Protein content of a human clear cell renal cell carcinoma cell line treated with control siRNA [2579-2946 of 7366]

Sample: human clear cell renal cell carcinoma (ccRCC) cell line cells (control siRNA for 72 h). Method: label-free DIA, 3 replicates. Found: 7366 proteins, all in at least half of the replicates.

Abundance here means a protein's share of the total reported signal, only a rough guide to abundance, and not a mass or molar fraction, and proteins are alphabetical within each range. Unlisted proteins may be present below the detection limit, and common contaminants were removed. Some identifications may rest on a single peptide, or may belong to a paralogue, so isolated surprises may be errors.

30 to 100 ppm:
AARS2 (Alanine--tRNA ligase, mitochondrial)
AASS (Alpha-aminoadipic semialdehyde synthase, mitochondrial)
AATF (Protein AATF)
ABCD3 (ATP-binding cassette sub-family D member 3)
ABRACL (Costars family protein ABRACL)
ACSF3 (Malonate--CoA ligase ACSF3, mitochondrial)
ACSS2 (Acetyl-coenzyme A synthetase, cytoplasmic)
ADAM10 (Disintegrin and metalloproteinase domain-containing protein 10)
ADAM17 (Disintegrin and metalloproteinase domain-containing protein 17)
ADI1 (Acireductone dioxygenase)
AFG3L2 (Mitochondrial inner membrane m-AAA protease component AFG3L2)
AGO2 (Protein argonaute-2)
AGPAT1 (1-acyl-sn-glycerol-3-phosphate acyltransferase alpha)
AHCTF1 (Protein ELYS)
AHCYL1/AHCYL2 (S-adenosylhomocysteine hydrolase-like protein 1)
AKT1/AKT2/AKT3 (RAC-alpha serine/threonine-protein kinase)
ALDH4A1 (Delta-1-pyrroline-5-carboxylate dehydrogenase, mitochondrial)
ANKHD1 (Ankyrin repeat and KH domain-containing protein 1)
ANKRD17/ANKHD1 (Ankyrin repeat domain-containing protein 17)
AP1G1 (AP-1 complex subunit gamma-1)
AP1S1 (AP-1 complex subunit sigma-1A)
AP3M1 (AP-3 complex subunit mu-1)
APOOL (MICOS complex subunit MIC27)
AQR (RNA helicase aquarius)
ARHGAP29 (Rho GTPase-activating protein 29)
ARMC6 (Armadillo repeat-containing protein 6)
ARMCX1 (Armadillo repeat-containing X-linked protein 1)
ARMCX3 (Armadillo repeat-containing X-linked protein 3)
ARPC1A (Actin-related protein 2/3 complex subunit 1A)
ARSA (Arylsulfatase A)
ASPSCR1 (Tether containing UBX domain for GLUT4)
ATG7 (Ubiquitin-like modifier-activating enzyme ATG7)
ATM (Serine-protein kinase ATM)
ATP6V0C (V-type proton ATPase 16 kDa proteolipid subunit c)
ATPAF1 (ATP synthase mitochondrial F1 complex assembly factor 1)
BACC1 (BPTF-associated chromatin complex component 1)
BCAP29 (B-cell receptor-associated protein 29)
BCAT1 (Branched-chain-amino-acid aminotransferase, cytosolic)
BLOC1S3 (Biogenesis of lysosome-related organelles complex 1 subunit 3)
BPHL (Serine hydrolase BPHL)
BPNT1 (3'(2'),5'-bisphosphate nucleotidase 1)
BRAT1 (Integrator complex assembly factor BRAT1)
BRD4 (Bromodomain-containing protein 4)
BST2 (Bone marrow stromal antigen 2)
C4A (Complement C4-A)
CAT (Catalase)
CBX5 (Chromobox protein homolog 5)
CCDC137 (Coiled-coil domain-containing protein 137)
CCDC22 (Coiled-coil domain-containing protein 22)
CCN1 (CCN family member 1)
CDIPT (CDP-diacylglycerol--inositol 3-phosphatidyltransferase)
CDK16/CDK17 (Cyclin-dependent kinase 16)
CDK4 (Cyclin-dependent kinase 4)
CDK5 (Cyclin-dependent kinase 5)
CDK9 (Cyclin-dependent kinase 9)
CDKN1A (Cyclin-dependent kinase inhibitor 1)
CENPB (Major centromere autoantigen B)
CFDP1 (Craniofacial development protein 1)
CGGBP1 (CGG triplet repeat-binding protein 1)
CHD3/CHD4 (Chromodomain-helicase-DNA-binding protein 3)
CHMP1B (Charged multivesicular body protein 1b)
CHP1 (Calcineurin B homologous protein 1)
CHURC1 (Protein Churchill)
CKS1B (Cyclin-dependent kinases regulatory subunit 1)
CMSS1 (Protein CMSS1)
COA4 (Cytochrome c oxidase assembly factor 4 homolog, mitochondrial)
COA6 (Cytochrome c oxidase assembly factor 6 homolog)
COA7 (Cytochrome c oxidase assembly factor 7)
COMMD1 (COMM domain-containing protein 1)
COMMD8 (COMM domain-containing protein 8)
COPS7A (COP9 signalosome complex subunit 7a)
CPSF2 (Cleavage and polyadenylation specificity factor subunit 2)
CREB1 (Cyclic AMP-responsive element-binding protein 1)
CRNKL1 (Crooked neck-like protein 1)
CSK (Tyrosine-protein kinase CSK)
CSNK2A2 (Casein kinase II subunit alpha')
CSTF1 (Cleavage stimulation factor subunit 1)
CTDP1 (RNA polymerase II subunit A C-terminal domain phosphatase)
CTSC (Dipeptidyl peptidase 1)
CTSL (Procathepsin L)
CTTNBP2NL (CTTNBP2 N-terminal-like protein)
CUL2 (Cullin-2)
CXorf38 (Uncharacterized protein CXorf38)
CYP51A1 (Lanosterol 14-alpha demethylase)
DARS2 (Aspartate--tRNA ligase, mitochondrial)
DCBLD2 (Discoidin, CUB and LCCL domain-containing protein 2)
DCP1A (mRNA-decapping enzyme 1A)
DDRGK1 (DDRGK domain-containing protein 1)
DDX52 (Probable ATP-dependent RNA helicase DDX52)
DHX16 (Pre-mRNA-splicing factor ATP-dependent RNA helicase DHX16)
DNAAF5 (Dynein axonemal assembly factor 5)
DNAJC11 (DnaJ homolog subfamily C member 11)
DNAJC17 (DnaJ homolog subfamily C member 17)
DNAJC19 (Mitochondrial import inner membrane translocase subunit TIM14)
DNMT1 (DNA (cytosine-5)-methyltransferase 1)
DNTTIP2 (Deoxynucleotidyltransferase terminal-interacting protein 2)
DPM1 (Dolichol-phosphate mannosyltransferase subunit 1)
DYNLT3 (Dynein light chain Tctex-type 3)
EFL1 (Elongation factor-like GTPase 1)
EIF1 (Eukaryotic translation initiation factor 1)
EIF1AD (Probable RNA-binding protein EIF1AD)
EIF2B4 (Translation initiation factor eIF2B subunit delta)
ELOVL1 (Very long chain fatty acid elongase 1)
EML2 (Echinoderm microtubule-associated protein-like 2)
ENAH (Protein enabled homolog)
EPG5 (Ectopic P granules protein 5 homolog)
EPS15 (Epidermal growth factor receptor substrate 15)
ERAP2 (Endoplasmic reticulum aminopeptidase 2)
ERCC6 (Chimeric ERCC6-PGBD3 protein)
ERRFI1 (ERBB receptor feedback inhibitor 1)
ETS1 (Protein C-ets-1)
EXOSC10 (Exosome complex component 10)
EXOSC5 (Exosome complex component RRP46)
EXOSC9 (Exosome complex component RRP45)
FASTKD5 (FAST kinase domain-containing protein 5, mitochondrial)
FBXO22 (F-box only protein 22)
FKBP14 (Peptidyl-prolyl cis-trans isomerase FKBP14)
FKBP15 (FK506-binding protein 15)
FMR1 (Fragile X messenger ribonucleoprotein 1)
FNDC3B (Fibronectin type III domain-containing protein 3B)
FOXK1 (Forkhead box protein K1)
FUCA1 (Tissue alpha-L-fucosidase)
GADD45GIP1 (Large ribosomal subunit protein mL64)
GAK (Cyclin-G-associated kinase)
GALE (UDP-glucose 4-epimerase)
GATAD2A (Transcriptional repressor p66-alpha)
GATD3 (Glutamine amidotransferase-like class 1 domain-containing protein 3, mitochondrial)
GCSH (Glycine cleavage system H protein, mitochondrial)
GDF15 (Growth/differentiation factor 15)
GGT7 (Glutathione hydrolase 7)
GMDS (GDP-mannose 4,6 dehydratase)
GNA13 (Guanine nucleotide-binding protein subunit alpha-13)
GNPNAT1 (Glucosamine 6-phosphate N-acetyltransferase)
GOLGA3 (Golgin subfamily A member 3)
GOLGB1 (Golgin subfamily B member 1)
GOPC (Golgi-associated PDZ and coiled-coil motif-containing protein)
GOSR1 (Golgi SNAP receptor complex member 1)
GRAMD1C (Protein Aster-C)
GSTM1/GSTM2/GSTM4 (Glutathione S-transferase Mu 1)
GTF2H2/GTF2H2C (General transcription factor IIH subunit 2)
GUK1 (Guanylate kinase)
HEBP2 (Heme-binding protein 2)
HLA-DRA (HLA class II histocompatibility antigen, DR alpha chain)
HMGCS1 (Hydroxymethylglutaryl-CoA synthase, cytoplasmic)
HRAS (GTPase HRas)
HSD17B11 (Estradiol 17-beta-dehydrogenase 11)
HSD17B8 ((3R)-3-hydroxyacyl-CoA dehydrogenase)
HSDL2 (Hydroxysteroid dehydrogenase-like protein 2)
HSPA13 (Heat shock 70 kDa protein 13)
IDI1 (Isopentenyl-diphosphate Delta-isomerase 1)
IGFBP1 (Insulin-like growth factor-binding protein 1)
IKBKB (Inhibitor of nuclear factor kappa-B kinase subunit beta)
IPO9 (Importin-9)
ISCA2 (Iron-sulfur cluster assembly 2 homolog, mitochondrial)
ISOC1 (Isochorismatase domain-containing protein 1)
ITPR2/ITPR3/ITPR1 (Inositol 1,4,5-trisphosphate-gated calcium channel ITPR2)
IVL (Involucrin)
JAK1 (Tyrosine-protein kinase JAK1)
JUN (Transcription factor Jun)
KIF11 (Kinesin-like protein KIF11)
KLC2 (Kinesin light chain 2)
KPNA1 (Importin subunit alpha-5)
LAMTOR1 (Ragulator complex protein LAMTOR1)
LARS2 (Leucine--tRNA ligase, mitochondrial)
LAS1L (Ribosomal biogenesis protein LAS1L)
LDLR (Low-density lipoprotein receptor)
LEO1 (RNA polymerase-associated protein LEO1)
LIMCH1 (LIM and calponin homology domains-containing protein 1)
LIMD1 (LIM domain-containing protein 1)
LRP10 (Low-density lipoprotein receptor-related protein 10)
LRRK1 (Leucine-rich repeat serine/threonine-protein kinase 1)
LSM2 (U6 snRNA-associated Sm-like protein LSm2)
LSS (Lanosterol synthase)
LUZP1 (Leucine zipper protein 1)
MACROD1 (ADP-ribose glycohydrolase MACROD1)
MAP2K1 (Dual specificity mitogen-activated protein kinase kinase 1)
MBNL1 (Muscleblind-like protein 1)
MEA1 (Male-enhanced antigen 1)
MED15 (Mediator of RNA polymerase II transcription subunit 15)
MFAP1 (Microfibrillar-associated protein 1)
MGAT2 (Alpha-1,6-mannosyl-glycoprotein 2-beta-N-acetylglucosaminyltransferase)
MICALL1 (MICAL-like protein 1)
MKI67 (Proliferation marker protein Ki-67)
MMS19 (MMS19 nucleotide excision repair protein homolog)
MOCS2 (Molybdopterin synthase sulfur carrier subunit)
MPG (DNA-3-methyladenine glycosylase)
MPHOSPH6 (M-phase phosphoprotein 6)
MRPL1 (Large ribosomal subunit protein uL1m)
MRPL16 (Large ribosomal subunit protein uL16m)
MRPL40 (Large ribosomal subunit protein mL40)
MRPL41 (Large ribosomal subunit protein mL41)
MRPS17 (Small ribosomal subunit protein uS17m)
MRPS30 (Large ribosomal subunit protein mL65)
MRPS34 (Small ribosomal subunit protein mS34)
MT-ND3 (NADH-ubiquinone oxidoreductase chain 3)
MYH10 (Myosin-10)
MYLK (Myosin light chain kinase, smooth muscle)
NAA25 (N-alpha-acetyltransferase 25, NatB auxiliary subunit)
NAPG (Gamma-soluble NSF attachment protein)
NCAPD2 (Condensin complex subunit 1)
NCOR2 (Nuclear receptor corepressor 2)
NCSTN (Nicastrin)
NDUFA12 (NADH dehydrogenase [ubiquinone] 1 alpha subcomplex subunit 12)
NECAP2 (Adaptin ear-binding coat-associated protein 2)
NEK9 (Serine/threonine-protein kinase Nek9)
NELFE (Negative elongation factor E)
NEMF (Ribosome quality control complex subunit NEMF)
NFS1 (Cysteine desulfurase)
NGDN (Neuroguidin)
NIP7 (60S ribosome subunit biogenesis protein NIP7 homolog)
NLE1 (Notchless protein homolog 1)
NOC4L (Nucleolar complex protein 4 homolog)
NOL6 (Nucleolar protein 6)
NRBP1 (Nuclear receptor-binding protein)
NRDC (Nardilysin)
NSUN5 (28S rRNA (cytosine-C(5))-methyltransferase)
NTMT1 (N-terminal Xaa-Pro-Lys N-methyltransferase 1)
NUBP2 (Cytosolic Fe-S cluster assembly factor NUBP2)
NUDT1 (Oxidized purine nucleoside triphosphate hydrolase)
NUP107 (Nuclear pore complex protein Nup107)
NUP133 (Nuclear pore complex protein Nup133)
NUP43 (Nucleoporin Nup43)
NUP88 (Nuclear pore complex protein Nup88)
OSBP (Oxysterol-binding protein 1)
OSGEP (tRNA N6-adenosine threonylcarbamoyltransferase)
OTUD4 (OTU domain-containing protein 4)
PARD3 (Partitioning defective 3 homolog)
PARP12 (Protein mono-ADP-ribosyltransferase PARP12)
PARVA (Alpha-parvin)
PCID2 (PCI domain-containing protein 2)
PCNT (Pericentrin)
PCYT2 (Ethanolamine-phosphate cytidylyltransferase)
PDCL (Phosducin-like protein)
PDHX (Pyruvate dehydrogenase protein X component, mitochondrial)
PDIA5 (Protein disulfide-isomerase A5)
PDPR (Pyruvate dehydrogenase phosphatase regulatory subunit, mitochondrial)
PDS5A (Sister chromatid cohesion protein PDS5 homolog A)
PELO (Protein pelota homolog)
PHAX (Phosphorylated adapter RNA export protein)
PHF23 (PHD finger protein 23)
PHF6 (PHD finger protein 6)
PHLDA1 (Pleckstrin homology-like domain family A member 1)
PHLDB2 (Pleckstrin homology-like domain family B member 2)
PKN1/PKN2/PKN3 (Serine/threonine-protein kinase N1)
POFUT1 (GDP-fucose protein O-fucosyltransferase 1)
POGLUT3 (Protein O-glucosyltransferase 3)
POLR1A (DNA-directed RNA polymerase I subunit RPA1)
POLR2A (DNA-directed RNA polymerase II subunit RPB1)
POLR2C (DNA-directed RNA polymerase II subunit RPB3)
POLR2H (DNA-directed RNA polymerases I, II, and III subunit RPABC3)
POLR3G (DNA-directed RNA polymerase III subunit RPC7)
POMGNT1 (Protein O-linked-mannose beta-1,2-N-acetylglucosaminyltransferase 1)
PPIE (Peptidyl-prolyl cis-trans isomerase E)
PPIG (Peptidyl-prolyl cis-trans isomerase G)
PPP6R1 (Serine/threonine-protein phosphatase 6 regulatory subunit 1)
PRKAA2/PRKAA1 (5'-AMP-activated protein kinase catalytic subunit alpha-2)
PRPF38A (Pre-mRNA-splicing factor 38A)
PRTFDC1 (Phosphoribosyltransferase domain-containing protein 1)
PSEN1/PSEN2 (Presenilin-1)
PSME4 (Proteasome activator complex subunit 4)
PSMG3 (Proteasome assembly chaperone 3)
PSMG4 (Proteasome assembly chaperone 4)
PTGR1 (Prostaglandin reductase 1)
PYM1 (Partner of Y14 and mago)
RAB11FIP1 (Rab11 family-interacting protein 1)
RAB29/RAB38/RAB32 (Ras-related protein Rab-7L1)
RAB31/RAB22A (Ras-related protein Rab-31)
RAB33B (Ras-related protein Rab-33B)
RAB6B (Ras-related protein Rab-6B)
RAB8A (Ras-related protein Rab-8A)
RABEP1 (Rab GTPase-binding effector protein 1)
RABGGTA (Geranylgeranyl transferase type-2 subunit alpha)
RAD1 (Cell cycle checkpoint protein RAD1)
RAP2B (Ras-related protein Rap-2b)
RAVER1 (Ribonucleoprotein PTB-binding 1)
RBM15 (RNA-binding protein 15)
RBM33 (RNA-binding protein 33)
RBM5 (RNA-binding protein 5)
RFC4 (Replication factor C subunit 4)
RFT1 (Man(5)GlcNAc(2)-PP-dolichol translocation protein RFT1)
RHOT2 (Mitochondrial Rho GTPase 2)
RNF113A (E3 ubiquitin-protein ligase RNF113A)
RNF25 (E3 ubiquitin-protein ligase RNF25)
RNF40 (E3 ubiquitin-protein ligase BRE1B)
RO60 (RNA-binding protein RO60)
RPL22L1 (Ribosomal protein eL22-like)
RPL26L1 (Ribosomal protein uL24-like)
RPP25 (Ribonuclease P protein subunit p25)
RPP38 (Ribonuclease P protein subunit p38)
RPS19BP1 (Active regulator of SIRT1)
RPS6KA4 (Ribosomal protein S6 kinase alpha-4)
RRAGB/RRAGA (Ras-related GTP-binding protein B)
RRP7A (Ribosomal RNA-processing protein 7 homolog A)
RSRC2 (Arginine/serine-rich coiled-coil protein 2)
SCO2 (Protein SCO2 homolog, mitochondrial)
SCPEP1 (Retinoid-inducible serine carboxypeptidase)
SCRIB (Protein scribble homolog)
SCYL1 (N-terminal kinase-like protein)
SDF2L1 (Stromal cell-derived factor 2-like protein 1)
SELENOH (Selenoprotein H)
SELENOM (Selenoprotein M)
SEPTIN8 (Septin-8)
SKIC3 (Superkiller complex protein 3)
SLC18A3 (Vesicular acetylcholine transporter)
SLC27A2 (Long-chain fatty acid transport protein 2)
SLC27A4 (Long-chain fatty acid transport protein 4)
SLC35F6 (Solute carrier family 35 member F6)
SLC4A1AP (Kanadaptin)
SMARCA1 (SWI/SNF-related matrix-associated actin-dependent regulator of chromatin subfamily A member 1)
SMARCD2 (SWI/SNF-related matrix-associated actin-dependent regulator of chromatin subfamily D member 2)
SMC4 (Structural maintenance of chromosomes protein 4)
SMN1 (Survival motor neuron protein)
SMTN (Smoothelin)
SMU1 (WD40 repeat-containing protein SMU1)
SMYD5 (Protein-lysine N-trimethyltransferase SMYD5)
SNF8 (Vacuolar-sorting protein SNF8)
SRPK2/SRPK1 (SRSF protein kinase 2)
STIM1 (Stromal interaction molecule 1)
STRIP1 (Striatin-interacting protein 1)
STXBP1 (Syntaxin-binding protein 1)
SUN1 (SUN domain-containing protein 1)
SUPT6H (Transcription elongation factor SPT6)
SYMPK (Symplekin)
TAF7 (Transcription initiation factor TFIID subunit 7)
TAOK1/TAOK3 (Serine/threonine-protein kinase TAO1)
TBC1D23 (TBC1 domain family member 23)
TBCC (Tubulin-specific chaperone C)
TBCD (Tubulin-specific chaperone D)
TBCE (Tubulin-specific chaperone E)
TEX2 (Testis-expressed protein 2)
TEX264 (Testis-expressed protein 264)
TFAP2A (Transcription factor AP-2-alpha)
TFB2M (Dimethyladenosine transferase 2, mitochondrial)
THG1L (Probable tRNA(His) guanylyltransferase)
THOC6 (THO complex subunit 6)
THYN1 (Thymocyte nuclear protein 1)
TIMP1 (Metalloproteinase inhibitor 1)
TK1 (Thymidine kinase, cytosolic)
TMEM245 (Transmembrane protein 245)
TMTC3 (Protein O-mannosyl-transferase TMTC3)
TOM1L1 (TOM1-like protein 1)
TPMT (Thiopurine S-methyltransferase)
TRIP4 (Activating signal cointegrator 1)
TRIR (Telomerase RNA component interacting RNase)
TRO/MAGED2 (Trophinin)
TUBGCP2 (Gamma-tubulin complex component 2)
UAP1L1 (UDP-N-acetylhexosamine pyrophosphorylase-like protein 1)
UBA3 (NEDD8-activating enzyme E1 catalytic subunit)
UBAC2 (Ubiquitin-associated domain-containing protein 2)
UBASH3B (Ubiquitin-associated and SH3 domain-containing protein B)
UBE2S (Ubiquitin-conjugating enzyme E2 S)
UBE3C (Ubiquitin-protein ligase E3C)
UBE4A (Ubiquitin conjugation factor E4 A)
UMPS (Uridine 5'-monophosphate synthase)
UNC45A (Protein unc-45 homolog A)
USP25 (Ubiquitin carboxyl-terminal hydrolase 25)
UTP20 (Small subunit processome component 20 homolog)
UTRN (Utrophin)
VAMP7 (Vesicle-associated membrane protein 7)
VCPIP1 (Deubiquitinating protein VCPIP1)
VMA12 (Vacuolar ATPase assembly protein VMA12)
WASL (Actin nucleation-promoting factor WASL)
XRCC1 (DNA repair protein XRCC1)
YIPF4 (Protein YIPF4)
ZFPL1 (Zinc finger protein-like 1)
ZFYVE19 (Abscission/NoCut checkpoint regulator)
ZNF512 (Zinc finger protein 512)
ZNF622 (Cytoplasmic 60S subunit biogenesis factor ZNF622)